# SAUSA300_0100 – Uncharacterized lipoprotein SAUSA300_0100 in Staphylococcus aureus [Q2FKG1]

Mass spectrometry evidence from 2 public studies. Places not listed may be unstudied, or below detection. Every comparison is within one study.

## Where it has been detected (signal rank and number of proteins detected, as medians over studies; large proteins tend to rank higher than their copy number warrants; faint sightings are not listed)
- cultured cells — no. 1200 of 1900 (1 study)

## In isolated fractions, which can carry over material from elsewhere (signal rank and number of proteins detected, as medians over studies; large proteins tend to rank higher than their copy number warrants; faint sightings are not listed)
- cultured cells, culture medium — no. 270 of 1400 (1 study)

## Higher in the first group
- 6 h vs 3 h of growth, in secreted proteins from Staphylococcus aureus USA300 LAC cultures grown in TSB: 1.7x (n=4)
- growth in milk vs growth on BHI, in Staphylococcus aureus JE2 (MRSA) cultures grown on agar: 7.8x (n=5)
- growth in milk vs growth on bovine serum, in Staphylococcus aureus JE2 (MRSA) cultures grown on agar: quantified only in Milk (n=5)

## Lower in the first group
- 16 h vs 3 h of growth, in secreted proteins from Staphylococcus aureus USA300 LAC cultures grown in TSB: 5.5x (n=4)